**Danio rerio xdh Xanthine dehydrogenase/oxidase**

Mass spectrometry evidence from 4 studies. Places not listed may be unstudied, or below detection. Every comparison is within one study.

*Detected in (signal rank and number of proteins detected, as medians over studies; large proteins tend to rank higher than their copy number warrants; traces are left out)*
  gastrointestinal tract; no. 26 of 1700 (1 study)
  liver; no. 800 of 5200 (1 study)
  embryo; no. 3200 of 7700 (1 study)
  larva; no. 3100 of 6000 (1 study)

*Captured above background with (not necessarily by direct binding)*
  BONCAT (DBCO-agarose click) pull-downs from whole zebrafish larvae; AHA-labeled (4 mM, 48 h) vs unlabeled control: 20-fold (n=3)